Title: LRFN4, Leucine-rich repeat and fibronectin type-III domain-containing protein 4, Homo sapiens

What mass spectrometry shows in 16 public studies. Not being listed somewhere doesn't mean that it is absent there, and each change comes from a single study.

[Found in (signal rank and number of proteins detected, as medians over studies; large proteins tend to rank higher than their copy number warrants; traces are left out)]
• iPSC-derived dopaminergic neurons  #3100 of 8800 (1 study)
• KCNR cells  #3700 of 8700 (1 study)
• Mast97 cells  #4000 of 8700 (1 study)
• MAST109 cells  #4200 of 8700 (1 study)
• prefrontal cortex  #5700 of 8500 (1 study)

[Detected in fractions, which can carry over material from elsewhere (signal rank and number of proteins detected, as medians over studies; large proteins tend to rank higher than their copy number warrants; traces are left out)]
• PANC-1 cells, cell surface  #390 of 1400 (1 study)

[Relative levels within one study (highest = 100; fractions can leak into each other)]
• bone cancer cell lines 100, stomach cancer cell lines 44, soft tissue cancer cell lines 41, thyroid cancer cells 37, down to prostate cancer cell lines 26
• TANOUE cells 100, P12-ICHIKAWA cells 93, MOLT-14 cells 88, MOLT-3 cells 81, down to HPB-ALL cells 20

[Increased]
• 10-week cortical organoids differentiated from human induced pluripotent stem cells vs human induced pluripotent stem cells (UCLiOO017-A-1 line) | cortical organoids (IDMA medium) vs undifferentiated iPSCs | quantified only in IDMA organoid (n=3)
• human neural stem cells differentiated in culture for 14 days vs human neural stem cells in culture | 14 days of differentiation (PBS) vs undifferentiated | quantified only in PBS (n=3)
• H9 human embryonic stem cells differentiating into induced neurons by NGN2 induction | day 10 vs day 0 of neuronal differentiation | 1.3x (n=2)
• human PSN1 pancreatic cancer cells | JNJ-64619178 plus indisulam (96 h) vs DMSO | 1.6x (n=8)

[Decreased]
• human HEK cells with inducible His-tagged SPG7 | doxycycline-induced SPG7 E409Q vs uninduced (DMSO) | 1.6x (n=5)
• H9 human embryonic stem cells differentiating into induced neurons by NGN2 induction | day 1 vs day 0 of neuronal differentiation | 1.9x (n=2)
• H9 human embryonic stem cells differentiating into induced neurons by NGN2 induction | day 2 vs day 0 of neuronal differentiation | 2.5x (n=2)
• H9 human embryonic stem cells differentiating into induced neurons by NGN2 induction | day 4 vs day 0 of neuronal differentiation | 2x (n=2)
• H9 human embryonic stem cells differentiating into induced neurons by NGN2 induction | day 6 vs day 0 of neuronal differentiation | 1.5x (n=2)
• human iPSC-derived (KOLF2.1J) neurons differentiated for 21 days | HSV-1 (MOI 0.1, 5 days) vs mock infection | quantified only in mock 5 d (n=3)
• human MDA-MB-231 breast cancer cells | WEHI-092 (6 h) vs DMSO | quantified only in control 6 h (n=5)

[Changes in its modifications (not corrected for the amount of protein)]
• S585 phosphorylation (Q6PJG9): human DLD-1 cells | 10% serum (10 min) vs untreated | 3.4x lower (n=4)
• S610 phosphorylation (Q6PJG9): human BT-474 cells | 10% serum (10 min) vs untreated | 2x lower (n=4)
• S626 phosphorylation (Q6PJG9): human ML-1 cells | 10% serum (10 min) vs untreated | 1.9x lower (n=4)
• S626 phosphorylation (Q6PJG9): human OE19 oesophageal adenocarcinoma cells | lapatinib (24 h) vs DMSO | 3.2x lower (n=3)
• S626 phosphorylation (Q6PJG9): human pluripotent stem cells differentiating into cerebral organoids | 4 days vs 0 min of differentiation | 1.3x higher (n=4)
• S626 phosphorylation (Q6PJG9): human pluripotent stem cells differentiating into cerebral organoids | 8 days vs 0 min of differentiation | 2x higher (n=4)